## RAB5A RAB5A, member RAS onco family, Equus caballus

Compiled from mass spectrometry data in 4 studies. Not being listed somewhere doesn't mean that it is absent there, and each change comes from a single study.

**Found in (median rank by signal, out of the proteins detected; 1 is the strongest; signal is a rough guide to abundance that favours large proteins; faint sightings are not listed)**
- superficial digital flexor tendon | rank 150 of 4600 (1 study)
- common digital extensor tendon | rank 140 of 3800 (1 study)
- deep digital flexor tendon | rank 160 of 3900 (1 study)
- articular cartilage | rank 570 of 3000 (1 study)
- right ventricle | rank 2300 of 4600 (1 study)
- left atrium | rank 2400 of 4500 (1 study)
- right atrium | rank 2700 of 4800 (1 study)
- myofibroblasts | rank 2200 of 3200 (1 study)
- left ventricle | rank 3100 of 4500 (1 study)